PFP-BETA_1, Pyrophosphate--fructose 6-phosphate 1-phosphotransferase subunit beta, Zea mays [A0A3L6E6M0]

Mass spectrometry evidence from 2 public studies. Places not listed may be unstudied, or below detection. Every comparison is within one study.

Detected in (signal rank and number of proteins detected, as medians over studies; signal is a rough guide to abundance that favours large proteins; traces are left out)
embryo; no. 420 of 1700 (1 study)
callus; no. 720 of 1400 (1 study)
root; no. 1600 of 5200 (1 study)

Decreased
callus induced from immature embryo (one month) vs immature embryo — callus induced in culture from immature zygotic embryos of maize Tuxpeño VS-535 vs immature zygotic embryos of maize Tuxpeño VS-535 — 1.6x (n=3)